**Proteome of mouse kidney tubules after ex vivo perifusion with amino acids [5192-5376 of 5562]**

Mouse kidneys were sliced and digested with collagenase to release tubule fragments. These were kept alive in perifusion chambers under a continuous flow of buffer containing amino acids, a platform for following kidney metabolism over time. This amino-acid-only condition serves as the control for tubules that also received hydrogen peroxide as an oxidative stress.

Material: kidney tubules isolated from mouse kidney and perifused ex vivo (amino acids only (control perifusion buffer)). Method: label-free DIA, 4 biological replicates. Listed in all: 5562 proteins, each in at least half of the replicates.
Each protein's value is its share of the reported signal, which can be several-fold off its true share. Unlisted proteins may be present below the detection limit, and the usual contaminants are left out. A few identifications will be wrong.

{"Rank": 5192, "Gene name": "Cdadc1", "Accession": "Q8BMD5", "Amount (ppm)": 1.5, "Detected in": "3/4"}
{"Rank": 5193, "Gene name": "Fras1", "Accession": "Q80T14", "Amount (ppm)": 1.5, "Detected in": "3/4"}
{"Rank": 5194, "Gene name": "Bud23", "Accession": "Q9CY21", "Amount (ppm)": 1.5, "Detected in": "2/4"}
{"Rank": 5195, "Gene name": "Commd6", "Accession": "Q3V4B5", "Amount (ppm)": 1.5, "Detected in": "3/4"}
{"Rank": 5196, "Gene name": "Spp1", "Accession": "P10923", "Amount (ppm)": 1.5, "Detected in": "4/4"}
{"Rank": 5197, "Gene name": "Dnajb14", "Accession": "Q149L6", "Amount (ppm)": 1.5, "Detected in": "3/4"}
{"Rank": 5198, "Gene name": "Nrp1", "Accession": "P97333", "Amount (ppm)": 1.4, "Detected in": "3/4"}
{"Rank": 5199, "Gene name": "Mindy4", "Accession": "Q3UQI9", "Amount (ppm)": 1.4, "Detected in": "3/4"}
{"Rank": 5200, "Gene name": "Kansl3", "Accession": "A2RSY1", "Amount (ppm)": 1.4, "Detected in": "3/4"}
{"Rank": 5201, "Gene name": "Imp3", "Accession": "Q921Y2", "Amount (ppm)": 1.4, "Detected in": "3/4"}
{"Rank": 5202, "Gene name": "Uri1", "Accession": "Q3TLD5", "Amount (ppm)": 1.4, "Detected in": "4/4"}
{"Rank": 5203, "Gene name": "Poglut3", "Accession": "G5E897", "Amount (ppm)": 1.4, "Detected in": "2/4"}
{"Rank": 5204, "Gene name": "Zfyve9", "Accession": "A2A8R0", "Amount (ppm)": 1.4, "Detected in": "4/4"}
{"Rank": 5205, "Gene name": "Zmym2", "Accession": "Q9CU65", "Amount (ppm)": 1.4, "Detected in": "3/4"}
{"Rank": 5206, "Gene name": "Neurl4", "Accession": "Q5NCX5", "Amount (ppm)": 1.4, "Detected in": "3/4"}
{"Rank": 5207, "Gene name": "Mcl1", "Accession": "P97287", "Amount (ppm)": 1.4, "Detected in": "3/4"}
{"Rank": 5208, "Gene name": "Wac", "Accession": "Q924H7", "Amount (ppm)": 1.4, "Detected in": "4/4"}
{"Rank": 5209, "Gene name": "Dennd1b", "Accession": "Q3U1T9", "Amount (ppm)": 1.4, "Detected in": "4/4"}
{"Rank": 5210, "Gene name": "Nudcd1", "Accession": "Q6PIP5", "Amount (ppm)": 1.4, "Detected in": "3/4"}
{"Rank": 5211, "Gene name": "Phf10", "Accession": "Q9D8M7", "Amount (ppm)": 1.4, "Detected in": "4/4"}
{"Rank": 5212, "Gene name": "Herpud2", "Accession": "Q9JJC9", "Amount (ppm)": 1.4, "Detected in": "3/4"}
{"Rank": 5213, "Gene name": "Cep131", "Accession": "Q62036", "Amount (ppm)": 1.4, "Detected in": "2/4"}
{"Rank": 5214, "Gene name": "Slc5a11", "Accession": "Q8K0E3", "Amount (ppm)": 1.4, "Detected in": "4/4"}
{"Rank": 5215, "Gene name": "Cnot7", "Accession": "Q60809", "Amount (ppm)": 1.4, "Detected in": "2/4"}
{"Rank": 5216, "Gene name": "Ccdc91", "Accession": "Q9D8L5", "Amount (ppm)": 1.4, "Detected in": "3/4"}
{"Rank": 5217, "Gene name": "Sts", "Accession": "P50427", "Amount (ppm)": 1.4, "Detected in": "2/4"}
{"Rank": 5218, "Gene name": "Mlst8", "Accession": "Q9DCJ1", "Amount (ppm)": 1.4, "Detected in": "3/4"}
{"Rank": 5219, "Gene name": "Epg5", "Accession": "Q80TA9", "Amount (ppm)": 1.4, "Detected in": "4/4"}
{"Rank": 5220, "Gene name": "Smug1", "Accession": "Q6P5C5", "Amount (ppm)": 1.3, "Detected in": "2/4"}
{"Rank": 5221, "Gene name": "Lrp1", "Accession": "Q91ZX7", "Amount (ppm)": 1.3, "Detected in": "3/4"}
{"Rank": 5222, "Gene name": "Jmjd6", "Accession": "Q9ERI5", "Amount (ppm)": 1.3, "Detected in": "2/4"}
{"Rank": 5223, "Gene name": "Smad5", "Accession": "P97454", "Amount (ppm)": 1.3, "Detected in": "3/4"}
{"Rank": 5224, "Gene name": "Znf800", "Accession": "Q0VEE6", "Amount (ppm)": 1.3, "Detected in": "2/4"}
{"Rank": 5225, "Gene name": "Uchl1", "Accession": "Q9R0P9", "Amount (ppm)": 1.3, "Detected in": "3/4"}
{"Rank": 5226, "Gene name": "Kcmf1", "Accession": "Q80UY2", "Amount (ppm)": 1.3, "Detected in": "3/4"}
{"Rank": 5227, "Gene name": "Custos", "Accession": "Q3UY34", "Amount (ppm)": 1.3, "Detected in": "3/4"}
{"Rank": 5228, "Gene name": "Iws1", "Accession": "Q8C1D8", "Amount (ppm)": 1.3, "Detected in": "3/4"}
{"Rank": 5229, "Gene name": "Chd2", "Accession": "E9PZM4", "Amount (ppm)": 1.3, "Detected in": "4/4"}
{"Rank": 5230, "Gene name": "Grb14", "Accession": "Q9JLM9", "Amount (ppm)": 1.3, "Detected in": "2/4"}
{"Rank": 5231, "Gene name": "Ube3b", "Accession": "Q9ES34", "Amount (ppm)": 1.3, "Detected in": "2/4"}
{"Rank": 5232, "Gene name": "Eif2s3y", "Accession": "Q9Z0N2", "Amount (ppm)": 1.3, "Detected in": "3/4"}
{"Rank": 5233, "Gene name": "Gramd4", "Accession": "Q8CB44", "Amount (ppm)": 1.3, "Detected in": "3/4"}
{"Rank": 5234, "Gene name": "Myo10", "Accession": "F8VQB6", "Amount (ppm)": 1.2, "Detected in": "4/4"}
{"Rank": 5235, "Gene name": "Usp34", "Accession": "Q6ZQ93", "Amount (ppm)": 1.2, "Detected in": "2/4"}
{"Rank": 5236, "Gene name": "Serpina1d", "Accession": "Q00897", "Amount (ppm)": 1.2, "Detected in": "2/4"}
{"Rank": 5237, "Gene name": "Nedd1", "Accession": "P33215", "Amount (ppm)": 1.2, "Detected in": "3/4"}
{"Rank": 5238, "Gene name": "Secisbp2l", "Accession": "Q6A098", "Amount (ppm)": 1.2, "Detected in": "3/4"}
{"Rank": 5239, "Gene name": "Intu", "Accession": "Q059U7", "Amount (ppm)": 1.2, "Detected in": "3/4"}
{"Rank": 5240, "Gene name": "Phc3", "Accession": "Q8CHP6", "Amount (ppm)": 1.2, "Detected in": "3/4"}
{"Rank": 5241, "Gene name": "Vps13b", "Accession": "Q80TY5", "Amount (ppm)": 1.2, "Detected in": "3/4"}
{"Rank": 5242, "Gene name": "Mocos", "Accession": "Q14CH1", "Amount (ppm)": 1.2, "Detected in": "3/4"}
{"Rank": 5243, "Gene name": "Polr3d", "Accession": "Q91WD1", "Amount (ppm)": 1.2, "Detected in": "4/4"}
{"Rank": 5244, "Gene name": "Arhgap29", "Accession": "Q8CGF1", "Amount (ppm)": 1.2, "Detected in": "2/4"}
{"Rank": 5245, "Gene name": "Rnf2", "Accession": "Q9CQJ4", "Amount (ppm)": 1.2, "Detected in": "3/4"}
{"Rank": 5246, "Gene name": "Slx4", "Accession": "Q6P1D7", "Amount (ppm)": 1.2, "Detected in": "3/4"}
{"Rank": 5247, "Gene name": "Elovl1", "Accession": "Q9JLJ5", "Amount (ppm)": 1.2, "Detected in": "2/4"}
{"Rank": 5248, "Gene name": "Ptbp2", "Accession": "Q91Z31", "Amount (ppm)": 1.2, "Detected in": "2/4"}
{"Rank": 5249, "Gene name": "Zfyve19", "Accession": "Q9DAZ9", "Amount (ppm)": 1.2, "Detected in": "4/4"}
{"Rank": 5250, "Gene name": "Hsdl1", "Accession": "Q8BTX9", "Amount (ppm)": 1.2, "Detected in": "2/4"}
{"Rank": 5251, "Gene name": "Adgrl2", "Accession": "Q8JZZ7", "Amount (ppm)": 1.2, "Detected in": "3/4"}
{"Rank": 5252, "Gene name": "Hmg20a", "Accession": "Q9DC33", "Amount (ppm)": 1.2, "Detected in": "3/4"}
{"Rank": 5253, "Gene name": "Tsc22d2", "Accession": "E9Q7M2", "Amount (ppm)": 1.2, "Detected in": "2/4"}
{"Rank": 5254, "Gene name": "Kifap3", "Accession": "P70188", "Amount (ppm)": 1.2, "Detected in": "2/4"}
{"Rank": 5255, "Gene name": "Cwf19l1", "Accession": "Q8CI33", "Amount (ppm)": 1.2, "Detected in": "3/4"}
{"Rank": 5256, "Gene name": "Maco1", "Accession": "Q7TQE6", "Amount (ppm)": 1.2, "Detected in": "3/4"}
{"Rank": 5257, "Gene name": "Tsc1", "Accession": "Q9EP53", "Amount (ppm)": 1.2, "Detected in": "3/4"}
{"Rank": 5258, "Gene name": "Pcp4l1", "Accession": "Q6W8Q3", "Amount (ppm)": 1.2, "Detected in": "3/4"}
{"Rank": 5259, "Gene name": "Smg5", "Accession": "Q6ZPY2", "Amount (ppm)": 1.2, "Detected in": "4/4"}
{"Rank": 5260, "Gene name": "Minpp1", "Accession": "Q9Z2L6", "Amount (ppm)": 1.2, "Detected in": "3/4"}
{"Rank": 5261, "Gene name": "Cdk4", "Accession": "P30285", "Amount (ppm)": 1.2, "Detected in": "3/4"}
{"Rank": 5262, "Gene name": "Zbtb38", "Accession": "Q3LR78", "Amount (ppm)": 1.2, "Detected in": "3/4"}
{"Rank": 5263, "Gene name": "Lmf2", "Accession": "Q8C3X8", "Amount (ppm)": 1.2, "Detected in": "2/4"}
{"Rank": 5264, "Gene name": "Atg4b", "Accession": "Q8BGE6", "Amount (ppm)": 1.2, "Detected in": "2/4"}
{"Rank": 5265, "Gene name": "Wdr44", "Accession": "Q6NVE8", "Amount (ppm)": 1.2, "Detected in": "3/4"}
{"Rank": 5266, "Gene name": "Dnmt3a", "Accession": "O88508", "Amount (ppm)": 1.2, "Detected in": "4/4"}
{"Rank": 5267, "Gene name": "Rbm12b2/Rbm12b1", "Accession": "Q66JV4", "Amount (ppm)": 1.2, "Detected in": "3/4"}
{"Rank": 5268, "Gene name": "Dcbld1", "Accession": "Q9D4J3", "Amount (ppm)": 1.2, "Detected in": "2/4"}
{"Rank": 5269, "Gene name": "Arhgap6", "Accession": "O54834", "Amount (ppm)": 1.1, "Detected in": "3/4"}
{"Rank": 5270, "Gene name": "Ccser1", "Accession": "Q8C0C4", "Amount (ppm)": 1.1, "Detected in": "4/4"}
{"Rank": 5271, "Gene name": "Utp3", "Accession": "Q9JI13", "Amount (ppm)": 1.1, "Detected in": "3/4"}
{"Rank": 5272, "Gene name": "Taf1", "Accession": "Q80UV9", "Amount (ppm)": 1.1, "Detected in": "3/4"}
{"Rank": 5273, "Gene name": "C2cd5", "Accession": "Q7TPS5", "Amount (ppm)": 1.1, "Detected in": "3/4"}
{"Rank": 5274, "Gene name": "Akap12", "Accession": "Q9WTQ5", "Amount (ppm)": 1.1, "Detected in": "4/4"}
{"Rank": 5275, "Gene name": "Nudt16", "Accession": "Q6P3D0", "Amount (ppm)": 1.1, "Detected in": "2/4"}
{"Rank": 5276, "Gene name": "Osbpl2", "Accession": "Q8BX94", "Amount (ppm)": 1.1, "Detected in": "3/4"}
{"Rank": 5277, "Gene name": "Xpo5", "Accession": "Q924C1", "Amount (ppm)": 1.1, "Detected in": "3/4"}
{"Rank": 5278, "Gene name": "Ncoa3", "Accession": "O09000", "Amount (ppm)": 1.1, "Detected in": "3/4"}
{"Rank": 5279, "Gene name": "Rbm26", "Accession": "Q6NZN0", "Amount (ppm)": 1.1, "Detected in": "3/4"}
{"Rank": 5280, "Gene name": "Myo9b", "Accession": "Q9QY06", "Amount (ppm)": 1.1, "Detected in": "4/4"}
{"Rank": 5281, "Gene name": "Rabep1", "Accession": "O35551", "Amount (ppm)": 1.1, "Detected in": "4/4"}
{"Rank": 5282, "Gene name": "Hectd4", "Accession": "E9Q2E4", "Amount (ppm)": 1.1, "Detected in": "4/4"}
{"Rank": 5283, "Gene name": "Ammecr1l", "Accession": "Q8JZZ6", "Amount (ppm)": 1.1, "Detected in": "3/4"}
{"Rank": 5284, "Gene name": "Aldh1l2", "Accession": "Q8K009", "Amount (ppm)": 1.1, "Detected in": "3/4"}
{"Rank": 5285, "Gene name": "Slc36a1", "Accession": "Q8K4D3", "Amount (ppm)": 1.1, "Detected in": "2/4"}
{"Rank": 5286, "Gene name": "Vps41", "Accession": "Q5KU39", "Amount (ppm)": 1.1, "Detected in": "3/4"}
{"Rank": 5287, "Gene name": "Rcc1l", "Accession": "Q9CYF5", "Amount (ppm)": 1.1, "Detected in": "2/4"}
{"Rank": 5288, "Gene name": "Dlgap4", "Accession": "B1AZP2", "Amount (ppm)": 1.1, "Detected in": "3/4"}
{"Rank": 5289, "Gene name": "Ocrl", "Accession": "Q6NVF0", "Amount (ppm)": 1.1, "Detected in": "2/4"}
{"Rank": 5290, "Gene name": "Rabepk", "Accession": "Q8VCH5", "Amount (ppm)": 1.1, "Detected in": "3/4"}
{"Rank": 5291, "Gene name": "Elp3", "Accession": "Q9CZX0", "Amount (ppm)": 1.1, "Detected in": "2/4"}
{"Rank": 5292, "Gene name": "N4bp2l2", "Accession": "Q8JZS6", "Amount (ppm)": 1.1, "Detected in": "3/4"}
{"Rank": 5293, "Gene name": "Fdps", "Accession": "Q920E5", "Amount (ppm)": 1.1, "Detected in": "3/4"}
{"Rank": 5294, "Gene name": "Ntpcr", "Accession": "Q9CQA9", "Amount (ppm)": 1.1, "Detected in": "2/4"}
{"Rank": 5295, "Gene name": "Mphosph10", "Accession": "Q810V0", "Amount (ppm)": 1.1, "Detected in": "3/4"}
{"Rank": 5296, "Gene name": "Arhgef18", "Accession": "Q6P9R4", "Amount (ppm)": 1.1, "Detected in": "4/4"}
{"Rank": 5297, "Gene name": "Mapkap1", "Accession": "Q8BKH7", "Amount (ppm)": 1.1, "Detected in": "2/4"}
{"Rank": 5298, "Gene name": "Gsdme", "Accession": "Q9Z2D3", "Amount (ppm)": 1, "Detected in": "4/4"}
{"Rank": 5299, "Gene name": "Exosc7", "Accession": "Q9D0M0", "Amount (ppm)": 1, "Detected in": "3/4"}
{"Rank": 5300, "Gene name": "Prpf38a", "Accession": "Q4FK66", "Amount (ppm)": 1, "Detected in": "3/4"}
{"Rank": 5301, "Gene name": "Frk", "Accession": "Q922K9", "Amount (ppm)": 1, "Detected in": "2/4"}
{"Rank": 5302, "Gene name": "Tesc", "Accession": "Q9JKL5", "Amount (ppm)": 1, "Detected in": "2/4"}
{"Rank": 5303, "Gene name": "Afap1l2", "Accession": "Q5DTU0", "Amount (ppm)": 1, "Detected in": "3/4"}
{"Rank": 5304, "Gene name": "Rap1gap2", "Accession": "Q5SVL6", "Amount (ppm)": 1, "Detected in": "3/4"}
{"Rank": 5305, "Gene name": "B3galt6", "Accession": "Q91Z92", "Amount (ppm)": 1, "Detected in": "2/4"}
{"Rank": 5306, "Gene name": "Peds1", "Accession": "Q99LQ7", "Amount (ppm)": 1, "Detected in": "3/4"}
{"Rank": 5307, "Gene name": "Ttpa", "Accession": "Q8BWP5", "Amount (ppm)": 1, "Detected in": "2/4"}
{"Rank": 5308, "Gene name": "Qtrt2", "Accession": "B8ZXI1", "Amount (ppm)": 1, "Detected in": "2/4"}
{"Rank": 5309, "Gene name": "Clcnka", "Accession": "Q9WUB7", "Amount (ppm)": 1, "Detected in": "3/4"}
{"Rank": 5310, "Gene name": "Ints10", "Accession": "Q8K2A7", "Amount (ppm)": 1, "Detected in": "4/4"}
{"Rank": 5311, "Gene name": "Rilp", "Accession": "Q5ND29", "Amount (ppm)": 1, "Detected in": "2/4"}
{"Rank": 5312, "Gene name": "Sarg", "Accession": "Q8BI29", "Amount (ppm)": 1, "Detected in": "3/4"}
{"Rank": 5313, "Gene name": "Ptpn12", "Accession": "P35831", "Amount (ppm)": 1, "Detected in": "3/4"}
{"Rank": 5314, "Gene name": "Pdzd8", "Accession": "B9EJ80", "Amount (ppm)": 1, "Detected in": "3/4"}
{"Rank": 5315, "Gene name": "Dhx34", "Accession": "Q9DBV3", "Amount (ppm)": 1, "Detected in": "3/4"}
{"Rank": 5316, "Gene name": "Ifih1", "Accession": "Q8R5F7", "Amount (ppm)": 1, "Detected in": "3/4"}
{"Rank": 5317, "Gene name": "Lrrc41", "Accession": "Q8K1C9", "Amount (ppm)": 0.99, "Detected in": "2/4"}
{"Rank": 5318, "Gene name": "Itih1", "Accession": "Q61702", "Amount (ppm)": 0.99, "Detected in": "3/4"}
{"Rank": 5319, "Gene name": "Nab1", "Accession": "Q61122", "Amount (ppm)": 0.99, "Detected in": "3/4"}
{"Rank": 5320, "Gene name": "Msl1", "Accession": "Q6PDM1", "Amount (ppm)": 0.98, "Detected in": "3/4"}
{"Rank": 5321, "Gene name": "Aasdhppt", "Accession": "Q9CQF6", "Amount (ppm)": 0.97, "Detected in": "2/4"}
{"Rank": 5322, "Gene name": "Topors", "Accession": "Q80Z37", "Amount (ppm)": 0.97, "Detected in": "3/4"}
{"Rank": 5323, "Gene name": "Spats2l", "Accession": "Q91WJ7", "Amount (ppm)": 0.97, "Detected in": "3/4"}
{"Rank": 5324, "Gene name": "Dicer1", "Accession": "Q8R418", "Amount (ppm)": 0.95, "Detected in": "4/4"}
{"Rank": 5325, "Gene name": "Pdlim1", "Accession": "O70400", "Amount (ppm)": 0.95, "Detected in": "3/4"}
{"Rank": 5326, "Gene name": "Trak1", "Accession": "Q6PD31", "Amount (ppm)": 0.95, "Detected in": "2/4"}
{"Rank": 5327, "Gene name": "Abcc5", "Accession": "Q9R1X5", "Amount (ppm)": 0.95, "Detected in": "3/4"}
{"Rank": 5328, "Gene name": "Prepl", "Accession": "Q8C167", "Amount (ppm)": 0.95, "Detected in": "2/4"}
{"Rank": 5329, "Gene name": "Fbxo3", "Accession": "Q9DC63", "Amount (ppm)": 0.95, "Detected in": "3/4"}
{"Rank": 5330, "Gene name": "Thbs1", "Accession": "P35441", "Amount (ppm)": 0.95, "Detected in": "4/4"}
{"Rank": 5331, "Gene name": "Rbms2", "Accession": "Q8VC70", "Amount (ppm)": 0.94, "Detected in": "2/4"}
{"Rank": 5332, "Gene name": "Scaf4", "Accession": "Q7TSH6", "Amount (ppm)": 0.94, "Detected in": "3/4"}
{"Rank": 5333, "Gene name": "Itpkb", "Accession": "B2RXC2", "Amount (ppm)": 0.93, "Detected in": "4/4"}
{"Rank": 5334, "Gene name": "Bbs2", "Accession": "Q9CWF6", "Amount (ppm)": 0.93, "Detected in": "2/4"}
{"Rank": 5335, "Gene name": "Mrfap1", "Accession": "Q9CQL7", "Amount (ppm)": 0.93, "Detected in": "3/4"}
{"Rank": 5336, "Gene name": "Wwtr1", "Accession": "Q9EPK5", "Amount (ppm)": 0.93, "Detected in": "3/4"}
{"Rank": 5337, "Gene name": "Anapc7", "Accession": "Q9WVM3", "Amount (ppm)": 0.92, "Detected in": "3/4"}
{"Rank": 5338, "Gene name": "Rnf31", "Accession": "Q924T7", "Amount (ppm)": 0.91, "Detected in": "2/4"}
{"Rank": 5339, "Gene name": "Twf2", "Accession": "Q9Z0P5", "Amount (ppm)": 0.91, "Detected in": "2/4"}
{"Rank": 5340, "Gene name": "Stat6", "Accession": "P52633", "Amount (ppm)": 0.91, "Detected in": "2/4"}
{"Rank": 5341, "Gene name": "Mlh1", "Accession": "Q9JK91", "Amount (ppm)": 0.9, "Detected in": "3/4"}
{"Rank": 5342, "Gene name": "Unc93b1", "Accession": "Q8VCW4", "Amount (ppm)": 0.9, "Detected in": "3/4"}
{"Rank": 5343, "Gene name": "Rbmxl1", "Accession": "Q91VM5", "Amount (ppm)": 0.88, "Detected in": "2/4"}
{"Rank": 5344, "Gene name": "Stk11", "Accession": "Q9WTK7", "Amount (ppm)": 0.87, "Detected in": "2/4"}
{"Rank": 5345, "Gene name": "Fam241a", "Accession": "Q9CZL2", "Amount (ppm)": 0.87, "Detected in": "3/4"}
{"Rank": 5346, "Gene name": "Mogat2", "Accession": "Q80W94", "Amount (ppm)": 0.87, "Detected in": "2/4"}
{"Rank": 5347, "Gene name": "Sox6", "Accession": "P40645", "Amount (ppm)": 0.87, "Detected in": "2/4"}
{"Rank": 5348, "Gene name": "Kat6a", "Accession": "Q8BZ21", "Amount (ppm)": 0.87, "Detected in": "3/4"}
{"Rank": 5349, "Gene name": "Focad", "Accession": "A2AKG8", "Amount (ppm)": 0.86, "Detected in": "2/4"}
{"Rank": 5350, "Gene name": "Gcc1", "Accession": "Q9D4H2", "Amount (ppm)": 0.85, "Detected in": "2/4"}
{"Rank": 5351, "Gene name": "Cnst", "Accession": "Q8CBC4", "Amount (ppm)": 0.85, "Detected in": "3/4"}
{"Rank": 5352, "Gene name": "Rbl2", "Accession": "Q64700", "Amount (ppm)": 0.85, "Detected in": "3/4"}
{"Rank": 5353, "Gene name": "Slc30a6", "Accession": "Q8BJM5", "Amount (ppm)": 0.85, "Detected in": "3/4"}
{"Rank": 5354, "Gene name": "Nek4", "Accession": "Q9Z1J2", "Amount (ppm)": 0.85, "Detected in": "3/4"}
{"Rank": 5355, "Gene name": "Xrcc4", "Accession": "Q924T3", "Amount (ppm)": 0.84, "Detected in": "3/4"}
{"Rank": 5356, "Gene name": "Ppl", "Accession": "Q9R269", "Amount (ppm)": 0.83, "Detected in": "3/4"}
{"Rank": 5357, "Gene name": "Cspp1", "Accession": "B2RX88", "Amount (ppm)": 0.83, "Detected in": "3/4"}
{"Rank": 5358, "Gene name": "Smyd3", "Accession": "Q9CWR2", "Amount (ppm)": 0.82, "Detected in": "3/4"}
{"Rank": 5359, "Gene name": "Mtco1", "Accession": "P00397", "Amount (ppm)": 0.82, "Detected in": "3/4"}
{"Rank": 5360, "Gene name": "Scyl3", "Accession": "Q9DBQ7", "Amount (ppm)": 0.8, "Detected in": "3/4"}
{"Rank": 5361, "Gene name": "Ints6", "Accession": "Q6PCM2", "Amount (ppm)": 0.8, "Detected in": "2/4"}
{"Rank": 5362, "Gene name": "Ntn1", "Accession": "O09118", "Amount (ppm)": 0.8, "Detected in": "2/4"}
{"Rank": 5363, "Gene name": "Marcksl1", "Accession": "P28667", "Amount (ppm)": 0.79, "Detected in": "3/4"}
{"Rank": 5364, "Gene name": "Klc3", "Accession": "Q91W40", "Amount (ppm)": 0.79, "Detected in": "3/4"}
{"Rank": 5365, "Gene name": "Polr2m", "Accession": "Q6P6I6", "Amount (ppm)": 0.78, "Detected in": "2/4"}
{"Rank": 5366, "Gene name": "Kcp", "Accession": "Q3U492", "Amount (ppm)": 0.78, "Detected in": "4/4"}
{"Rank": 5367, "Gene name": "Morc2a", "Accession": "Q69ZX6", "Amount (ppm)": 0.77, "Detected in": "3/4"}
{"Rank": 5368, "Gene name": "Spg11", "Accession": "Q3UHA3", "Amount (ppm)": 0.77, "Detected in": "3/4"}
{"Rank": 5369, "Gene name": "Dram2", "Accession": "Q9CR48", "Amount (ppm)": 0.76, "Detected in": "2/4"}
{"Rank": 5370, "Gene name": "Ppih", "Accession": "Q9D868", "Amount (ppm)": 0.75, "Detected in": "2/4"}
{"Rank": 5371, "Gene name": "Cluap1", "Accession": "Q8R3P7", "Amount (ppm)": 0.75, "Detected in": "4/4"}
{"Rank": 5372, "Gene name": "Rit1", "Accession": "P70426", "Amount (ppm)": 0.74, "Detected in": "3/4"}
{"Rank": 5373, "Gene name": "Qsox1", "Accession": "Q8BND5", "Amount (ppm)": 0.74, "Detected in": "2/4"}
{"Rank": 5374, "Gene name": "Slc25a39", "Accession": "Q9D8K8", "Amount (ppm)": 0.74, "Detected in": "2/4"}
{"Rank": 5375, "Gene name": "B3GNT2", "Accession": "Q9Z222", "Amount (ppm)": 0.74, "Detected in": "2/4"}
{"Rank": 5376, "Gene name": "Eif3m", "Accession": "Q99JX4", "Amount (ppm)": 0.74, "Detected in": "2/4"}